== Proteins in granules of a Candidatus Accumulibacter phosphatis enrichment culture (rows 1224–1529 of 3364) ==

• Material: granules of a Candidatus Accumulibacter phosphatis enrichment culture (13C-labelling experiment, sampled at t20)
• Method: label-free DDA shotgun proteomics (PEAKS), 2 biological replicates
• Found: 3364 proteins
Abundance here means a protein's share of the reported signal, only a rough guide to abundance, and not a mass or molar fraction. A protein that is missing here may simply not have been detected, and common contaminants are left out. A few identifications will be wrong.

• EANHIALB_19231, Stringent starvation protein A  58 ppm
• EANHIALB_01951, ATP synthase epsilon chain  57 ppm
• EANHIALB_00663, hypothetical protein  57 ppm
• EANHIALB_34051, Aspartate/prephenate aminotransferase  57 ppm
• EANHIALB_05153, Cell division protein FtsA  57 ppm
• EANHIALB_05105, hypothetical protein  57 ppm
• EANHIALB_08206, hypothetical protein  57 ppm
• EANHIALB_105070, hypothetical protein  57 ppm
• EANHIALB_05048, hypothetical protein  57 ppm
• EANHIALB_01108, Dihydroorotase  56 ppm
• EANHIALB_00560, Acetoacetyl-CoA reductase  56 ppm
• EANHIALB_30579, Maltodextrin phosphorylase  56 ppm
• EANHIALB_06745, hypothetical protein  56 ppm
• EANHIALB_47426, 2-methoxy-6-polyprenyl-1 4-benzoquinol methylase mitochondrial  56 ppm
• EANHIALB_03067, Methionine--tRNA ligase  56 ppm
• EANHIALB_11415, Cobalt-factor III methyltransferase  56 ppm, seen in 1 of 2
• EANHIALB_05626, hypothetical protein  56 ppm
• EANHIALB_55417, hypothetical protein  55 ppm, seen in 1 of 2
• EANHIALB_14790, Formamidase  55 ppm, seen in 1 of 2
• EANHIALB_05294, Outer-membrane lipoprotein carrier protein  55 ppm
• EANHIALB_07724, Pyruvate dehydrogenase E1 component  55 ppm
• EANHIALB_28561, Chaperone protein DnaK  55 ppm
• EANHIALB_55175, hypothetical protein  55 ppm
• EANHIALB_05175, Glucokinase  55 ppm
• EANHIALB_02569, Putative tyrosine-protein kinase in cps region  54 ppm
• EANHIALB_24511, Chemotaxis protein CheY  54 ppm
• EANHIALB_06720, hypothetical protein  54 ppm
• EANHIALB_02014, Hippurate hydrolase  54 ppm
• EANHIALB_03373, Iron-sulfur cluster insertion protein ErpA  54 ppm
• EANHIALB_26543, Cytochrome c'  54 ppm
• EANHIALB_06499, hypothetical protein  54 ppm
• EANHIALB_18566, 50S ribosomal protein L30  54 ppm
• EANHIALB_18372, 50S ribosomal protein L30  54 ppm
• EANHIALB_00012, Tungstate-binding protein TupA  54 ppm
• EANHIALB_02647, Cell division topological specificity factor  54 ppm
• EANHIALB_06182, hypothetical protein  54 ppm
• EANHIALB_02698, Amidophosphoribosyltransferase  54 ppm
• EANHIALB_02552, Hydroxyacylglutathione hydrolase  54 ppm
• EANHIALB_02099, hypothetical protein  53 ppm
• EANHIALB_16711, Arginine biosynthesis bifunctional protein ArgJ  53 ppm
• EANHIALB_04925, Ferredoxin 2Fe-2S  53 ppm
• EANHIALB_19925, Long-chain-fatty-acid--CoA ligase  53 ppm
• EANHIALB_06861, Protein SphX  53 ppm
• EANHIALB_01216, Intermembrane phospholipid transport system ATP-binding protein MlaF  53 ppm
• EANHIALB_10532, hypothetical protein  53 ppm
• EANHIALB_02656, Porphobilinogen deaminase  53 ppm
• EANHIALB_15371, hypothetical protein  53 ppm
• EANHIALB_15678, Trans-feruloyl-CoA synthase FCS1  53 ppm
• EANHIALB_03636, hypothetical protein  52 ppm
• EANHIALB_26016, Chemotaxis protein CheY  52 ppm, seen in 1 of 2
• EANHIALB_14265, Phosphoserine aminotransferase  52 ppm
• EANHIALB_22708, hypothetical protein  52 ppm
• EANHIALB_09773, hypothetical protein  52 ppm
• EANHIALB_02646, Septum site-determining protein MinD  52 ppm
• EANHIALB_04900, Phosphoserine phosphatase ThrH  52 ppm, seen in 1 of 2
• EANHIALB_02775, Succinate dehydrogenase flavoprotein subunit  52 ppm
• EANHIALB_10370, dCTP deaminase  52 ppm
• EANHIALB_08141, Thiol peroxidase  52 ppm
• EANHIALB_24342, ATP synthase subunit beta 1  52 ppm
• EANHIALB_02392, Copper resistance protein A  52 ppm
• EANHIALB_08111, NAD(P) transhydrogenase subunit alpha  52 ppm
• EANHIALB_00942, 30S ribosomal protein S9  52 ppm
• EANHIALB_11294, Phosphoenolpyruvate synthase  52 ppm
• EANHIALB_02638, 4-hydroxythreonine-4-phosphate dehydrogenase  52 ppm
• EANHIALB_21664, Propionyl-CoA carboxylase beta chain  52 ppm
• EANHIALB_12199, hypothetical protein  51 ppm
• EANHIALB_09765, Protein LemA  51 ppm
• EANHIALB_09363, hypothetical protein  51 ppm
• EANHIALB_16120, 3-hydroxylaminophenol mutase  51 ppm
• EANHIALB_15313, hypothetical protein  51 ppm
• EANHIALB_03356, Beta-ketodecanoyl-[acyl-carrier-protein] synthase  50 ppm
• EANHIALB_30895, Intermembrane phospholipid transport system binding protein MlaC  50 ppm
• EANHIALB_01180, hypothetical protein  50 ppm
• EANHIALB_05005, 30S ribosomal protein S5  50 ppm
• EANHIALB_01541, Malate synthase A  50 ppm
• EANHIALB_14925, hypothetical protein  50 ppm
• EANHIALB_04335, hypothetical protein  50 ppm
• EANHIALB_17176, Glucose-6-phosphate isomerase  50 ppm, seen in 1 of 2
• EANHIALB_01938, hypothetical protein  50 ppm, seen in 1 of 2
• EANHIALB_53627, 3-isopropylmalate dehydrogenase  49 ppm
• EANHIALB_04383, hypothetical protein  49 ppm
• EANHIALB_22568, hypothetical protein  49 ppm
• EANHIALB_15104, DNA gyrase subunit A  49 ppm
• EANHIALB_16526, hypothetical protein  49 ppm
• EANHIALB_10623, Diaminopimelate epimerase  49 ppm
• EANHIALB_08298, hypothetical protein  49 ppm
• EANHIALB_06140, hypothetical protein  49 ppm
• EANHIALB_07448, hypothetical protein  49 ppm
• EANHIALB_07226, Cysteine--tRNA ligase  49 ppm
• EANHIALB_03572, hypothetical protein  48 ppm
• EANHIALB_09884, HTH-type transcriptional regulator CysL  48 ppm
• EANHIALB_21768, hypothetical protein  48 ppm
• EANHIALB_30896, Intermembrane phospholipid transport system lipoprotein MlaA  48 ppm
• EANHIALB_22722, hypothetical protein  48 ppm
• EANHIALB_19104, Cobalt-zinc-cadmium resistance protein CzcA  48 ppm
• EANHIALB_07004, hypothetical protein  48 ppm
• EANHIALB_28488, Elongation factor G-like protein  48 ppm
• EANHIALB_03194, Succinate--CoA ligase  48 ppm
• EANHIALB_43929, Protein ApaG  48 ppm
• EANHIALB_24659, hypothetical protein  48 ppm
• EANHIALB_02403, hypothetical protein  48 ppm
• EANHIALB_06530, Cytosol aminopeptidase  47 ppm
• EANHIALB_21544, Maltodextrin phosphorylase  47 ppm, seen in 1 of 2
• EANHIALB_12315, hypothetical protein  47 ppm
• EANHIALB_02192, Glycogen operon protein GlgX  47 ppm
• EANHIALB_04378, Transcription termination/antitermination protein NusA  47 ppm
• EANHIALB_02035, hypothetical protein  47 ppm
• EANHIALB_08188, Phenylalanine--tRNA ligase alpha subunit  47 ppm
• EANHIALB_02105, Acetyl-/propionyl-coenzyme A carboxylase alpha chain  47 ppm
• EANHIALB_08865, hypothetical protein  47 ppm
• EANHIALB_01066, Nitrite reductase  47 ppm
• EANHIALB_01001, Leucine- isoleucine- valine- threonine- and alanine-binding protein  47 ppm
• EANHIALB_19809, Protein YdgA  47 ppm, seen in 1 of 2
• EANHIALB_17979, hypothetical protein  47 ppm
• EANHIALB_05123, Ubiquinone biosynthesis O-methyltransferase  47 ppm
• EANHIALB_06836, Cyanophycin synthetase  47 ppm
• EANHIALB_37038, Lon protease 2  47 ppm
• EANHIALB_05171, Quinolinate synthase A  46 ppm
• EANHIALB_02774, Succinate dehydrogenase iron-sulfur subunit  46 ppm
• EANHIALB_16502, Carbamoyltransferase HypF  46 ppm
• EANHIALB_04932, hypothetical protein  46 ppm
• EANHIALB_02190, Adenylosuccinate lyase  46 ppm
• EANHIALB_02127, 1 4-dihydroxy-2-naphthoyl-CoA synthase  46 ppm
• EANHIALB_06274, hypothetical protein  46 ppm, seen in 1 of 2
• EANHIALB_01380, Tryptophan synthase beta chain  46 ppm
• EANHIALB_32493, putative enoyl-CoA hydratase echA8  46 ppm, seen in 1 of 2
• EANHIALB_05710, Nitrite reductase  45 ppm
• EANHIALB_02711, 3-isopropylmalate dehydratase small subunit  45 ppm
• EANHIALB_02965, Aspartate carbamoyltransferase  45 ppm
• EANHIALB_18373, 50S ribosomal protein L15  45 ppm
• EANHIALB_18567, 50S ribosomal protein L15  45 ppm
• EANHIALB_01250, IS66 family transposase ISPre3  45 ppm
• EANHIALB_12257, hypothetical protein  45 ppm
• EANHIALB_05117, Phospho-2-dehydro-3-deoxyheptonate aldolase Tyr-sensitive  45 ppm
• EANHIALB_30603, hypothetical protein  45 ppm
• EANHIALB_03021, hypothetical protein  45 ppm
• EANHIALB_07461, Tryptophan synthase beta chain  45 ppm
• EANHIALB_10839, Lysine--tRNA ligase  45 ppm
• EANHIALB_02214, hypothetical protein  45 ppm
• EANHIALB_08322, 2Fe-2S ferredoxin  44 ppm
• EANHIALB_08323, Chaperone protein HscA  44 ppm
• EANHIALB_06664, Chaperone protein DnaK  44 ppm
• EANHIALB_05910, Glutathione synthetase  44 ppm
• EANHIALB_07236, Threonine synthase  44 ppm
• EANHIALB_04837, hypothetical protein  44 ppm, seen in 1 of 2
• EANHIALB_17825, Peptidyl-lysine N-acetyltransferase Pat  44 ppm
• EANHIALB_13523, hypothetical protein  44 ppm
• EANHIALB_31027, Succinate dehydrogenase flavoprotein subunit  44 ppm
• EANHIALB_25897, 3-isopropylmalate dehydrogenase  44 ppm
• EANHIALB_18143, hypothetical protein  44 ppm
• EANHIALB_19731, 3-hydroxy-D-aspartate aldolase  44 ppm
• EANHIALB_15699, Ketol-acid reductoisomerase (NADP(+))  44 ppm
• EANHIALB_08724, Iron-sulfur cluster assembly scaffold protein IscU  44 ppm, seen in 1 of 2
• EANHIALB_00383, Pyridoxine 5'-phosphate synthase  44 ppm
• EANHIALB_02627, Transketolase 1  43 ppm
• EANHIALB_09502, dITP/XTP pyrophosphatase  43 ppm
• EANHIALB_06376, Proline--tRNA ligase  43 ppm
• EANHIALB_07033, UDP-glucose 4-epimerase  43 ppm
• EANHIALB_16884, Benzil reductase ((S)-benzoin forming)  43 ppm
• EANHIALB_03990, Nicotinate-nucleotide--dimethylbenzimidazole phosphoribosyltransferase  43 ppm
• EANHIALB_01198, Lipopolysaccharide export system protein LptA  43 ppm
• EANHIALB_10613, Porin B  43 ppm
• EANHIALB_06227, Long-chain-fatty-acid--CoA ligase  43 ppm
• EANHIALB_31931, Outer membrane porin protein 32  43 ppm
• EANHIALB_15958, Beta-barrel assembly-enhancing protease  43 ppm, seen in 1 of 2
• EANHIALB_01417, Ferredoxin  43 ppm
• EANHIALB_04642, hypothetical protein  43 ppm
• EANHIALB_06746, GTP cyclohydrolase 1  43 ppm
• EANHIALB_04753, Aminopeptidase N  43 ppm
• EANHIALB_15776, Methylmalonyl-CoA carboxyltransferase 12S subunit  43 ppm
• EANHIALB_32730, hypothetical protein  43 ppm, seen in 1 of 2
• EANHIALB_18053, Dihydroxy-acid dehydratase  43 ppm
• EANHIALB_09762, Quinone oxidoreductase 1  43 ppm
• EANHIALB_22170, Ubiquinol-cytochrome c reductase iron-sulfur subunit  43 ppm, seen in 1 of 2
• EANHIALB_11816, hypothetical protein  43 ppm
• EANHIALB_32781, hypothetical protein  42 ppm
• EANHIALB_06851, Cytochrome c-552  42 ppm
• EANHIALB_16624, UDP-4-amino-4-deoxy-L-arabinose--oxoglutarate aminotransferase  42 ppm
• EANHIALB_02700, Cell division protein DedD  42 ppm
• EANHIALB_03606, hypothetical protein  42 ppm, seen in 1 of 2
• EANHIALB_08075, Penicillin-insensitive murein endopeptidase  42 ppm
• EANHIALB_22735, hypothetical protein  42 ppm
• EANHIALB_00153, hypothetical protein  42 ppm
• EANHIALB_09878, Ferredoxin--NADP reductase  42 ppm
• EANHIALB_05560, Universal stress protein F  42 ppm
• EANHIALB_12026, Trk system potassium uptake protein TrkA  42 ppm
• EANHIALB_00368, 3-oxoacyl-[acyl-carrier-protein] reductase FabG  42 ppm
• EANHIALB_11692, hypothetical protein  42 ppm
• EANHIALB_11091, Twitching mobility protein  42 ppm
• EANHIALB_08327, Cysteine desulfurase IscS  42 ppm
• EANHIALB_41603, Cold shock protein  41 ppm
• EANHIALB_05599, Polyphosphate:ADP phosphotransferase 3  41 ppm
• EANHIALB_28933, hypothetical protein  41 ppm
• EANHIALB_10902, FK506-binding protein  41 ppm
• EANHIALB_08185, hypothetical protein  41 ppm
• EANHIALB_04031, 2-methylfumaryl-CoA isomerase  41 ppm
• EANHIALB_22504, D-allose-binding periplasmic protein  41 ppm
• EANHIALB_44871, putative parvulin-type peptidyl-prolyl cis-trans isomerase  41 ppm
• EANHIALB_29156, S-adenosylmethionine synthase  41 ppm
• EANHIALB_00472, putative protein  41 ppm
• EANHIALB_02970, Sensor histidine kinase RcsC  41 ppm
• EANHIALB_18786, hypothetical protein  41 ppm
• EANHIALB_07643, dTDP-glucose 4 6-dehydratase  41 ppm
• EANHIALB_10611, Diaminopimelate decarboxylase  41 ppm
• EANHIALB_33657, Beta-methylmalyl-CoA dehydratase  41 ppm
• EANHIALB_00313, hypothetical protein  40 ppm
• EANHIALB_02609, hypothetical protein  40 ppm
• EANHIALB_04379, Ribosome maturation factor RimP  40 ppm
• EANHIALB_07474, Peptidyl-prolyl cis-trans isomerase B  40 ppm
• EANHIALB_00483, Selenide water dikinase  40 ppm
• EANHIALB_06837, Cyanophycin synthetase  40 ppm
• EANHIALB_04423, FKBP-type peptidyl-prolyl cis-trans isomerase SlyD  40 ppm, seen in 1 of 2
• EANHIALB_06567, hypothetical protein  40 ppm
• EANHIALB_05292, hypothetical protein  40 ppm
• EANHIALB_09561, hypothetical protein  40 ppm
• EANHIALB_03690, Carboxy-terminal processing protease CtpB  39 ppm
• EANHIALB_08191, Translation initiation factor IF-3  39 ppm
• EANHIALB_17878, hypothetical protein  39 ppm
• EANHIALB_18145, hypothetical protein  39 ppm
• EANHIALB_02086, hypothetical protein  39 ppm
• EANHIALB_02617, hypothetical protein  39 ppm
• EANHIALB_18547, 30S ribosomal protein S10  39 ppm, seen in 1 of 2
• EANHIALB_18353, 30S ribosomal protein S10  39 ppm, seen in 1 of 2
• EANHIALB_02533, Inosine-5'-monophosphate dehydrogenase  39 ppm
• EANHIALB_13454, TRAP-T-associated universal stress protein TeaD  39 ppm
• EANHIALB_10528, hypothetical protein  39 ppm
• EANHIALB_07450, hypothetical protein  38 ppm
• EANHIALB_05011, 50S ribosomal protein L24  38 ppm
• EANHIALB_00001, NADH-dependent phenylglyoxylate dehydrogenase subunit beta  38 ppm
• EANHIALB_06813, UDP-glucose 6-dehydrogenase  38 ppm
• EANHIALB_00879, Phosphoglucomutase  38 ppm
• EANHIALB_31380, 30S ribosomal protein S1  38 ppm, seen in 1 of 2
• EANHIALB_07249, Adaptive-response sensory-kinase SasA  38 ppm
• EANHIALB_11711, hypothetical protein  38 ppm
• EANHIALB_01070, Acetylglutamate kinase  38 ppm
• EANHIALB_16392, hypothetical protein  38 ppm
• EANHIALB_34317, NADH-quinone oxidoreductase subunit G  38 ppm, seen in 1 of 2
• EANHIALB_26768, hypothetical protein  38 ppm
• EANHIALB_82373, Outer membrane porin protein 32  38 ppm
• EANHIALB_30358, Malate dehydrogenase  38 ppm, seen in 1 of 2
• EANHIALB_55205, Elongation factor Tu  38 ppm
• EANHIALB_09293, 1-deoxy-D-xylulose-5-phosphate synthase  38 ppm
• EANHIALB_00515, Chaperedoxin  38 ppm
• EANHIALB_01116, UDP-N-acetylmuramoyl-tripeptide--D-alanyl-D-alanine ligase  37 ppm
• EANHIALB_10652, Peroxide stress resistance protein YaaA  37 ppm
• EANHIALB_15102, Histidinol-phosphate aminotransferase  37 ppm
• EANHIALB_43499, Aspartate kinase  37 ppm
• EANHIALB_05849, 50S ribosomal protein L25  37 ppm
• EANHIALB_03492, Methylmalonyl-CoA carboxyltransferase 12S subunit  37 ppm
• EANHIALB_04029, Beta-methylmalyl-CoA dehydratase  37 ppm
• EANHIALB_22254, hypothetical protein  37 ppm
• EANHIALB_08841, putative oxidoreductase  37 ppm
• EANHIALB_19621, hypothetical protein  36 ppm
• EANHIALB_14230, nebramycin 5' synthase  36 ppm
• EANHIALB_08887, hypothetical protein  36 ppm
• EANHIALB_05125, Sirohydrochlorin cobaltochelatase  36 ppm
• EANHIALB_00811, Glyceraldehyde-3-phosphate dehydrogenase A  36 ppm
• EANHIALB_06742, hypothetical protein  36 ppm, seen in 1 of 2
• EANHIALB_22134, Anthranilate phosphoribosyltransferase  36 ppm
• EANHIALB_10538, Acyl carrier protein  36 ppm
• EANHIALB_10303, NAD-dependent dihydropyrimidine dehydrogenase subunit PreA  36 ppm, seen in 1 of 2
• EANHIALB_02613, 2-dehydro-3-deoxyphosphooctonate aldolase  36 ppm
• EANHIALB_22710, hypothetical protein  36 ppm
• EANHIALB_03092, UDP-2-acetamido-2-deoxy-3-oxo-D-glucuronate aminotransferase  36 ppm
• EANHIALB_19232, Ammonia monooxygenase gamma subunit  36 ppm
• EANHIALB_55593, Outer membrane protein assembly factor BamD  36 ppm
• EANHIALB_05828, hypothetical protein  36 ppm
• EANHIALB_02210, 4-hydroxy-3-methylbut-2-enyl diphosphate reductase  36 ppm
• EANHIALB_04218, Electron transfer flavoprotein subunit beta  36 ppm
• EANHIALB_15381, Transcriptional regulatory protein PmpR  36 ppm
• EANHIALB_32782, Transcriptional regulatory protein PmpR  36 ppm
• EANHIALB_09480, Delta(1)-pyrroline-2-carboxylate reductase  36 ppm
• EANHIALB_10814, Aldo-keto reductase IolS  35 ppm
• EANHIALB_67492, Outer membrane protein A  35 ppm, seen in 1 of 2
• EANHIALB_24171, hypothetical protein  35 ppm
• EANHIALB_06235, hypothetical protein  35 ppm
• EANHIALB_03166, Cytochrome c-551  35 ppm
• EANHIALB_06566, Alcohol dehydrogenase 2  35 ppm
• EANHIALB_04041, Protein-L-isoaspartate O-methyltransferase  35 ppm
• EANHIALB_07614, Arginine--tRNA ligase  35 ppm
• EANHIALB_09294, Farnesyl diphosphate synthase  35 ppm
• EANHIALB_06154, Glyceraldehyde-3-phosphate dehydrogenase 3  35 ppm
• EANHIALB_02076, hypothetical protein  35 ppm
• EANHIALB_09326, 2-succinyl-6-hydroxy-2 4-cyclohexadiene-1-carboxylate synthase  35 ppm
• EANHIALB_09485, Glucose-1-phosphate thymidylyltransferase 1  35 ppm
• EANHIALB_18557, 30S ribosomal protein S17  35 ppm
• EANHIALB_06985, hypothetical protein  35 ppm
• EANHIALB_15962, Ribose-phosphate pyrophosphokinase  35 ppm
• EANHIALB_03366, Chemotaxis protein CheY  35 ppm
• EANHIALB_00281, Formamidase  35 ppm
• EANHIALB_13441, hypothetical protein  35 ppm
• EANHIALB_03967, Enoyl-[acyl-carrier-protein] reductase  35 ppm
• EANHIALB_17842, Serine hydroxymethyltransferase  34 ppm
• EANHIALB_02575, hypothetical protein  34 ppm
• EANHIALB_12426, hypothetical protein  34 ppm
• EANHIALB_34002, hypothetical protein  34 ppm
• EANHIALB_00360, hypothetical protein  34 ppm
• EANHIALB_16949, hypothetical protein  34 ppm
• EANHIALB_11094, hypothetical protein  34 ppm
• EANHIALB_03587, Alkyl hydroperoxide reductase C  34 ppm
• EANHIALB_29676, Phosphoglucosamine mutase  34 ppm
• EANHIALB_10460, putative Fe(2+)-trafficking protein  34 ppm, seen in 1 of 2
• EANHIALB_11573, Electron transfer flavoprotein subunit beta  34 ppm
• EANHIALB_15965, Ribosome-binding ATPase YchF  34 ppm
• EANHIALB_19869, GDP-mannose 4 6-dehydratase  34 ppm
• EANHIALB_59143, GDP-mannose 4 6-dehydratase  34 ppm